## Proteome of a Marvinbryantia formatexigens and Faecalibacterium prausnitzii co-culture grown on fructose (cell pellets) (rows 1–208 of 2089)

Marvinbryantia formatexigens, a formate-using Lachnospiraceae member, and Faecalibacterium prausnitzii, an abundant butyrate-producing commensal, were grown together anaerobically in YCFA medium with fructose. Proteins were extracted from the harvested cells and identified against a combined database of both species.

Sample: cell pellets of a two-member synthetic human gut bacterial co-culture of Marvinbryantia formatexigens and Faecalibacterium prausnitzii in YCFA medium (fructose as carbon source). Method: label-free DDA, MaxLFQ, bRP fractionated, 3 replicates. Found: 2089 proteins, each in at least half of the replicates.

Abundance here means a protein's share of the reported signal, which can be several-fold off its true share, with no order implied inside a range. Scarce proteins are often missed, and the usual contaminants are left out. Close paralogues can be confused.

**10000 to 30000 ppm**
Id	Protein	Organism
EET59266.1	glyceraldehyde-3-phosphate dehydrogenase, type I	Marvinbryantia formatexigens
FAEPRAA2165_01342	Microbial anti-inflammatory molecule	Faecalibacterium duncaniae
WP_005930548.1	elongation factor Tu	Faecalibacterium prausnitzii
WP_005931138.1	type I glyceraldehyde-3-phosphate dehydrogenase	Faecalibacterium prausnitzii
WP_005934923.1	30S ribosomal protein S10	
WP_035394668.1	extracellular solute-binding protein	Faecalibacterium prausnitzii

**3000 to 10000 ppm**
Id	Name	Organism
EET58101.1	hypothetical protein BRYFOR_09947	Marvinbryantia formatexigens
EET58967.1	translation elongation factor Tu	Marvinbryantia formatexigens
EET59267.1	phosphoglycerate kinase	Marvinbryantia formatexigens
EET59354.1	phosphoenolpyruvate carboxykinase (ATP)	Marvinbryantia formatexigens
EET60015.1	Phosphofructokinase	Marvinbryantia formatexigens
EET61258.1	pyruvate synthase	Marvinbryantia formatexigens
EET62137.1	fructose-1,6-bisphosphate aldolase, class II	Marvinbryantia formatexigens
WP_005920365.1	HPr family phosphocarrier protein	
WP_005929090.1	pyruvate:ferredoxin (flavodoxin) oxidoreductase	Faecalibacterium prausnitzii
WP_005929235.1	carbon starvation protein A	Faecalibacterium prausnitzii
WP_005929303.1	bifunctional 4-hydroxy-3-methylbut-2-enyl diphosphate reductase/30S ribosomal protein S1	Faecalibacterium prausnitzii
WP_005929676.1	hypothetical protein	Faecalibacterium prausnitzii
WP_005929995.1	30S ribosomal protein S9	
WP_005929998.1	50S ribosomal protein L13	Faecalibacterium prausnitzii
WP_005930157.1	pyruvate, phosphate dikinase	Faecalibacterium prausnitzii
WP_005930552.1	30S ribosomal protein S7	
WP_005930554.1	30S ribosomal protein S12	Faecalibacterium prausnitzii
WP_005931064.1	phosphoglycerate kinase	Faecalibacterium prausnitzii
WP_005931165.1	50S ribosomal protein L7/L12	Faecalibacterium prausnitzii
WP_005931168.1	50S ribosomal protein L10	Faecalibacterium prausnitzii
WP_005931176.1	50S ribosomal protein L1	Faecalibacterium prausnitzii
WP_005931181.1	50S ribosomal protein L11	Faecalibacterium prausnitzii
WP_005931805.1	phosphate acetyltransferase	Faecalibacterium prausnitzii
WP_005932243.1	twin-arginine translocation signal domain-containing protein	Faecalibacterium prausnitzii
WP_005932669.1	propionyl-CoA carboxylase	Faecalibacterium prausnitzii
WP_005932742.1	acetyl-CoA C-acetyltransferase	Faecalibacterium prausnitzii
WP_005932744.1	enoyl-CoA hydratase	Faecalibacterium prausnitzii
WP_005932746.1	3-hydroxybutyryl-CoA dehydrogenase	Faecalibacterium prausnitzii
WP_005932748.1	acyl-CoA dehydrogenase	Faecalibacterium prausnitzii
WP_005932750.1	electron transfer flavoprotein subunit beta/FixA family protein	Faecalibacterium prausnitzii
WP_005932752.1	electron transfer flavoprotein subunit alpha/FixB family protein	Faecalibacterium prausnitzii
WP_005932850.1	elongation factor Ts	Faecalibacterium prausnitzii
WP_005932902.1	elongation factor P	Faecalibacterium prausnitzii
WP_005933521.1	ABC transporter substrate-binding protein	Faecalibacterium prausnitzii
WP_005934342.1	trigger factor	Faecalibacterium prausnitzii
WP_005934816.1	phosphoenolpyruvate carboxykinase (ATP)	Faecalibacterium prausnitzii
WP_005934832.1	glycoside hydrolase family 32 protein	Faecalibacterium prausnitzii
WP_005934841.1	carbohydrate kinase	Faecalibacterium prausnitzii
WP_005934893.1	30S ribosomal protein S4	Faecalibacterium prausnitzii
WP_005934894.1	30S ribosomal protein S11	
WP_005934905.1	30S ribosomal protein S5	Faecalibacterium prausnitzii
WP_005934906.1	50S ribosomal protein L18	Faecalibacterium prausnitzii
WP_005934907.1	50S ribosomal protein L6	Faecalibacterium prausnitzii
WP_005934908.1	30S ribosomal protein S8	
WP_005934909.1	50S ribosomal protein L5	
WP_005934913.1	50S ribosomal protein L16	
WP_005934914.1	30S ribosomal protein S3	
WP_005934917.1	50S ribosomal protein L2	Faecalibacterium prausnitzii
WP_005934919.1	50S ribosomal protein L23	
WP_005934920.1	50S ribosomal protein L4	Faecalibacterium prausnitzii
WP_005934941.1	extracellular solute-binding protein	Faecalibacterium prausnitzii
WP_005935035.1	hypothetical protein	
WP_005935203.1	class II fructose-1,6-bisphosphate aldolase	Faecalibacterium prausnitzii
WP_005935358.1	sn-glycerol-3-phosphate ABC transporter ATP-binding protein UgpC	Faecalibacterium prausnitzii
WP_005937976.1	30S ribosomal protein S13	
WP_035394078.1	reverse rubrerythrin-1	Faecalibacterium prausnitzii
WP_035394088.1	30S ribosomal protein S2	Faecalibacterium prausnitzii
WP_035394124.1	hypothetical protein	Faecalibacterium prausnitzii
WP_035394408.1	50S ribosomal protein L21	Faecalibacterium prausnitzii
WP_035394456.1	50S ribosomal protein L19	Faecalibacterium prausnitzii
WP_035394747.1	DNA-directed RNA polymerase subunit alpha	Faecalibacterium prausnitzii
WP_035394752.1	30S ribosomal protein S16	Faecalibacterium prausnitzii
WP_035394757.1	formate C-acetyltransferase	Faecalibacterium prausnitzii
WP_035394767.1	nitrogen fixation protein NifU	Faecalibacterium prausnitzii
WP_035394840.1	ACP S-malonyltransferase	Faecalibacterium prausnitzii
WP_082210757.1	elongation factor G	Faecalibacterium prausnitzii
WP_099357292.1	substrate-binding domain-containing protein	Faecalibacterium prausnitzii
WP_134523355.1	pyruvate, phosphate dikinase	Roseburia intestinalis

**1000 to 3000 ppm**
Id	Protein name	Matched species
CS5B02G162800.1		
CS5D02G425100.1.cds1		
EET58102.1	hypothetical protein BRYFOR_09948	Marvinbryantia formatexigens
EET58157.1	conserved carboxylase domain protein	Marvinbryantia formatexigens
EET58162.1	putative ribosomal protein S1	Marvinbryantia formatexigens
EET58195.1	dihydrolipoamide acetyltransferase domain protein, partial	Marvinbryantia formatexigens
EET58420.1	Transketolase, pyridine binding domain protein	Marvinbryantia formatexigens
EET58428.1	ribosomal protein L21	Marvinbryantia formatexigens
EET58470.1	ABC transporter, ATP-binding protein	Marvinbryantia formatexigens
EET58968.1	translation elongation factor G	Marvinbryantia formatexigens
EET58969.1	ribosomal protein S7	Marvinbryantia formatexigens
EET58973.1	ribosomal protein L17	Marvinbryantia formatexigens
EET58976.1	ribosomal protein S4	Marvinbryantia formatexigens
EET58978.1	30S ribosomal protein S13	Marvinbryantia formatexigens
EET59268.1	triose-phosphate isomerase	Marvinbryantia formatexigens
EET59397.1	ketol-acid reductoisomerase	Marvinbryantia formatexigens
EET59516.1	ribosomal subunit interface protein	Marvinbryantia formatexigens
EET59782.1	diaminopimelate dehydrogenase	Marvinbryantia formatexigens
EET59932.1	ribosomal protein L1	Marvinbryantia formatexigens
EET60018.1	ribosomal protein L10	Marvinbryantia formatexigens
EET60019.1	ribosomal protein L7/L12	Marvinbryantia formatexigens
EET60103.1	50S ribosomal protein L3	Marvinbryantia formatexigens
EET60104.1	50S ribosomal protein L4	Marvinbryantia formatexigens
EET60105.1	ribosomal protein L23	Marvinbryantia formatexigens
EET60106.1	ribosomal protein L2	Marvinbryantia formatexigens
EET60109.1	ribosomal protein S3	Marvinbryantia formatexigens
EET60112.1	30S ribosomal protein S17	Marvinbryantia formatexigens
EET60114.1	ribosomal protein L24	Marvinbryantia formatexigens
EET60119.1	ribosomal protein L18	Marvinbryantia formatexigens
EET60120.1	ribosomal protein S5	Marvinbryantia formatexigens
EET60122.1	ribosomal protein L15	Marvinbryantia formatexigens
EET60245.1	putative translation elongation factor G	Marvinbryantia formatexigens
EET60556.1	DNA-binding protein HU	Marvinbryantia formatexigens
EET60622.1	ribosomal protein S9	Marvinbryantia formatexigens
EET60933.1	aspartate-semialdehyde dehydrogenase	Marvinbryantia formatexigens
EET61546.1	IMP cyclohydrolase-like protein	Marvinbryantia formatexigens
EET61547.1	AICARFT/IMPCHase bienzyme	Marvinbryantia formatexigens
EET61655.1	hydrolyase, tartrate alpha subunit/fumarate domain protein, Fe-S type	Marvinbryantia formatexigens
EET61656.1	FAD binding domain protein	Marvinbryantia formatexigens
EET61665.1	L-lactate dehydrogenase	Marvinbryantia formatexigens
EET61666.1	tetrahydrofolate dehydrogenase/cyclohydrolase, NAD(P)-binding domain protein	Marvinbryantia formatexigens
EET61671.1	pterin binding enzyme	Marvinbryantia formatexigens
EET61695.1	ribosomal protein L19	Marvinbryantia formatexigens
EET61700.1	ribosomal protein S16	Marvinbryantia formatexigens
EET61713.1	acetate kinase	Marvinbryantia formatexigens
EET61714.1	phosphate acetyltransferase	Marvinbryantia formatexigens
EET61950.1	translation elongation factor Ts	Marvinbryantia formatexigens
EET62078.1	hypothetical protein BRYFOR_05741	Marvinbryantia formatexigens
EET62364.1	chaperonin GroEL	Marvinbryantia formatexigens
EET62612.1	cold-shock DNA-binding domain protein	Marvinbryantia formatexigens
EET62644.1	ABC transporter, solute-binding protein	Marvinbryantia formatexigens
WP_005921120.1	zinc-binding protein	
WP_005921875.1	50S ribosomal protein L14	
WP_005921877.1	30S ribosomal protein S17	
WP_005921882.1	50S ribosomal protein L22	
WP_005928461.1	cytidylate kinase-like family protein	Faecalibacterium prausnitzii
WP_005928700.1	PTS transporter subunit EIIC	Faecalibacterium prausnitzii
WP_005929020.1	hypothetical protein	Faecalibacterium prausnitzii
WP_005929333.1	elongation factor G	Faecalibacterium prausnitzii
WP_005929625.1	twin-arginine translocation signal domain-containing protein	Faecalibacterium prausnitzii
WP_005929673.1	hypothetical protein	Faecalibacterium prausnitzii
WP_005929709.1	30S ribosomal protein S20	
WP_005930193.1	HPr family phosphocarrier protein	Faecalibacterium prausnitzii
WP_005930261.1	F0F1 ATP synthase subunit beta	Faecalibacterium prausnitzii
WP_005930299.1	glucose-1-phosphate adenylyltransferase subunit GlgD	Faecalibacterium prausnitzii
WP_005930302.1	glucose-1-phosphate adenylyltransferase	Faecalibacterium prausnitzii
WP_005930542.1	glutamine-hydrolyzing GMP synthase	Faecalibacterium prausnitzii
WP_005930560.1	DNA-directed RNA polymerase subunit beta'	Faecalibacterium prausnitzii
WP_005931058.1	2,3-bisphosphoglycerate-independent phosphoglycerate mutase	Faecalibacterium prausnitzii
WP_005931061.1	triose-phosphate isomerase	Faecalibacterium prausnitzii
WP_005931184.1	transcription termination/antitermination protein NusG	Faecalibacterium prausnitzii
WP_005931434.1	bifunctional 4-hydroxy-2-oxoglutarate aldolase/2-dehydro-3-deoxy-phosphogluconate aldolase	Faecalibacterium prausnitzii
WP_005931436.1	sugar kinase	Faecalibacterium prausnitzii
WP_005931460.1	aminotransferase class I/II-fold pyridoxal phosphate-dependent enzyme	Faecalibacterium prausnitzii
WP_005931478.1	glucuronate isomerase	Faecalibacterium prausnitzii
WP_005931922.1	hypothetical protein	Faecalibacterium prausnitzii
WP_005931925.1	ferredoxin-like protein	Faecalibacterium prausnitzii
WP_005932539.1	chaperonin GroEL	Faecalibacterium prausnitzii
WP_005932671.1	biotin/lipoyl-binding protein	Faecalibacterium prausnitzii
WP_005932672.1	oxaloacetate decarboxylase subunit alpha	Faecalibacterium prausnitzii
WP_005932785.1	aminopeptidase	Faecalibacterium prausnitzii
WP_005932823.1	IMP dehydrogenase	Faecalibacterium prausnitzii
WP_005932941.1	glucose-6-phosphate isomerase	Faecalibacterium prausnitzii
WP_005933130.1	translation initiation factor IF-2	Faecalibacterium prausnitzii
WP_005933138.1	30S ribosomal protein S15	
WP_005933140.1	polyribonucleotide nucleotidyltransferase	Faecalibacterium prausnitzii
WP_005933459.1	HU family DNA-binding protein	Faecalibacterium prausnitzii
WP_005933510.1	30S ribosomal protein S6	Faecalibacterium prausnitzii
WP_005933515.1	30S ribosomal protein S18	Faecalibacterium prausnitzii
WP_005933847.1	DAK2 domain-containing protein	Faecalibacterium prausnitzii
WP_005933879.1	ribosome recycling factor	Faecalibacterium prausnitzii
WP_005933929.1	YebC/PmpR family DNA-binding transcriptional regulator	Faecalibacterium prausnitzii
WP_005934505.1	acetate kinase	Faecalibacterium prausnitzii
WP_005934526.1	iron-containing alcohol dehydrogenase	Faecalibacterium prausnitzii
WP_005934665.1	molecular chaperone DnaK	Faecalibacterium prausnitzii
WP_005934679.1	peptidylprolyl isomerase	Faecalibacterium prausnitzii
WP_005934834.1	carbohydrate ABC transporter permease	Faecalibacterium prausnitzii
WP_005934836.1	sugar ABC transporter permease	Faecalibacterium prausnitzii
WP_005934842.1	amylosucrase	Faecalibacterium prausnitzii
WP_005934891.1	50S ribosomal protein L17	
WP_005934900.1	adenylate kinase	Faecalibacterium prausnitzii
WP_005934902.1	50S ribosomal protein L15	
WP_005934904.1	50S ribosomal protein L30	
WP_005934911.1	50S ribosomal protein L24	
WP_005934915.1	30S ribosomal protein S19	
WP_005934921.1	50S ribosomal protein L3	Faecalibacterium prausnitzii
WP_005935034.1	flavocytochrome c	Faecalibacterium prausnitzii
WP_005935141.1	hypothetical protein	Faecalibacterium prausnitzii
WP_005935145.1	electron transport complex subunit RsxC	Faecalibacterium prausnitzii
WP_005935155.1	RnfABCDGE type electron transport complex subunit B	Faecalibacterium prausnitzii
WP_005935299.1	acetyl-CoA carboxylase carboxyltransferase subunit alpha	Faecalibacterium prausnitzii
WP_005935313.1	3-hydroxyacyl-ACP dehydratase FabZ	Faecalibacterium prausnitzii
WP_005935350.1	ABC transporter substrate-binding protein	Faecalibacterium prausnitzii
WP_005935407.1	twin-arginine translocation signal domain-containing protein	Faecalibacterium prausnitzii
WP_005935432.1	twin-arginine translocation signal domain-containing protein	Faecalibacterium prausnitzii
WP_005935552.1	50S ribosomal protein L20	
WP_005935636.1	cell division protein FtsZ	Faecalibacterium prausnitzii
WP_005936500.1	dTDP-glucose 4,6-dehydratase	Faecalibacterium prausnitzii
WP_015560481.1	polyribonucleotide nucleotidyltransferase	Roseburia intestinalis
WP_035393267.1	hypothetical protein	Faecalibacterium prausnitzii
WP_035393285.1	orotate phosphoribosyltransferase	Faecalibacterium prausnitzii
WP_035393289.1	methionine adenosyltransferase	Faecalibacterium prausnitzii
WP_035393334.1	phosphoribosylaminoimidazolesuccinocarboxamide synthase	Faecalibacterium prausnitzii
WP_035393669.1	BMP family ABC transporter substrate-binding protein	Faecalibacterium prausnitzii
WP_035393670.1	purine-nucleoside phosphorylase	Faecalibacterium prausnitzii
WP_035393707.1	aldose epimerase	Faecalibacterium prausnitzii
WP_035393712.1	uracil phosphoribosyltransferase	Faecalibacterium prausnitzii
WP_035394122.1	4Fe-4S binding protein	Faecalibacterium prausnitzii
WP_035394173.1	lactaldehyde reductase	Faecalibacterium prausnitzii
WP_035394824.1	adenylosuccinate synthase	Faecalibacterium prausnitzii
WP_097773359.1	virion core protein (lumpy skin disease virus)	Faecalibacterium prausnitzii
WP_099357176.1	aspartate--tRNA(Asn) ligase	Faecalibacterium prausnitzii
WP_099357303.1	DNA-directed RNA polymerase subunit beta	Faecalibacterium prausnitzii
WP_099357340.1	translation initiation factor IF-3	Faecalibacterium prausnitzii

The Faecalibacterium microbial anti-inflammatory molecule (MAM) ranks at the top. A glycoside hydrolase family 32 enzyme, a family that acts on fructose-containing sugars such as sucrose and fructans, appears with a carbohydrate kinase and sugar-binding transporters. Because the two species are pooled, a protein's rank also depends on how much of its species the co-culture contains.